Title: Escherichia coli spy, Periplasmic chaperone Spy [P77754]

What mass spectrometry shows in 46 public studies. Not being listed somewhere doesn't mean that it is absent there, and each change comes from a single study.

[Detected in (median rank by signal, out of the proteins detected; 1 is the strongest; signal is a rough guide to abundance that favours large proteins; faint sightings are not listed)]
• biofilm [no. 540 of 2100 (2 studies, 480 to 600)]
• cultured cells (Escherichia coli with Escherichia phage hildybeyeler) [no. 640 of 2400 (1 study)]
• cultured cells [no. 800 of 1900 (36 studies, middle half 480 to 1000)]
• cultured cells (Escherichia coli with Escherichia virus T7) [no. 1600 of 2700 (1 study)]
• SNU-C5 cells (Homo sapiens with Escherichia coli) [no. 6200 of 9100 (1 study)]

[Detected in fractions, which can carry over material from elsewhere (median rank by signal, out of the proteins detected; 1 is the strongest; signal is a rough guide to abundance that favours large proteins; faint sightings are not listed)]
• colony biofilm, outer membrane and extracellular matrix [no. 160 of 610 (1 study)]

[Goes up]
• Escherichia coli MG1655 cultures; ssrA deletion vs wild type, mid-log in LB: 1.8x (n=3)
• uropathogenic Escherichia coli CFT073 cells grown in MOPS glucose minimal medium; fur ryhB double deletion vs wild type, aerobic growth: 4.2x (n=3)
• Escherichia coli K-12 MG1655 cells grown in MOPS glucose minimal medium; fur deletion vs wild type, anaerobic growth: 3x (n=3)
• Escherichia coli K-12 MG1655 cells grown in MOPS glucose minimal medium; fur ryhB double deletion vs wild type, anaerobic growth: 3x (n=3)
• Escherichia coli K-12 MG1655 cells grown in MOPS glucose minimal medium; fur deletion vs wild type, aerobic growth: 2.8x (n=3)
• Escherichia coli K-12 MG1655 cells grown in MOPS glucose minimal medium; fur ryhB double deletion vs wild type, aerobic growth: 2.8x (n=3)
• Escherichia coli K-12 MG1655 cultures; lon E240K suppressor vs rnpA49 parent, both at 40 C: 1.4x (n=2)
• Escherichia coli K-12 MG1655 cultures; 5x rnpA49 amplification vs rnpA49 parent, both at 30 C: 1.7x (n=2)
• Escherichia coli K-12 MG1655 cultures; 5x rnpA49 amplification vs rnpA49 parent, both at 40 C: 2.4x (n=2)
• engineered formatotrophic Escherichia coli K4 strains carrying the mevalonate pathway plasmid; evolved K4Me1 vs K4e parental strain, during mevalonate production: 1.8x (n=4)
• Escherichia coli BW25113 cells grown in Mueller Hinton broth, exponential phase; tolC ybjP double deletion vs wild type, exponential phase: 22x (n=3)
• Escherichia coli BW25113 cells grown in Mueller Hinton broth, stationary phase; tolC ybjP double deletion vs wild type, stationary phase: 31x (n=3)
• Escherichia coli K-12 MG1655 cells in late stationary phase LB culture; tsp deletion vs wild type: 1.6x (n=3)
• human SNU-C5 colorectal cancer cells; EPEC-0 infection (2 h) vs uninfected: 2.9x (n=2)
• human SNU-C5 colorectal cancer cells; EPEC-1 TirAA infection (2 h) vs uninfected: 15x (n=2)

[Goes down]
• uropathogenic Escherichia coli CFT073 cells grown in MOPS glucose minimal medium; aerobic vs anaerobic growth, wild type: 5.2x (n=3)
• Escherichia coli K-12 cells growing in LB; 90 min outgrowth vs stationary phase (0 min): 3.8x (n=2)
• engineered formatotrophic Escherichia coli K4 strains carrying the mevalonate pathway plasmid; evolved K4Me2 vs K4e parental strain, during mevalonate production: 2.3x (n=4)
• Escherichia coli BW25113 cells grown in M9 minimal medium; glucose plus casamino acids vs glucose only, wild type: quantified only in WT glucose (n=3)
• engineered E. coli strain MX203 cultures; 0.5 mM IPTG vs no IPTG, phaB plasmid: 2.5x (n=3)

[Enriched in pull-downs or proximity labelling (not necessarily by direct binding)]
• avidin pull-downs from Escherichia coli K12 cells; XP probe pull-down vs DMSO without probe: quantified only in XP probe (n=4)
• photoaffinity probe streptavidin pull-downs from Escherichia coli K-12 lysate; phosphohistidine analog probe pull-down vs methyl control probe pull-down: quantified only in pHis analog probe (n=3)
• soluble lysate of Escherichia coli on Ni-NTA columns; Resc4 pull-down vs column without bait: quantified only in Resc4 bait (n=2)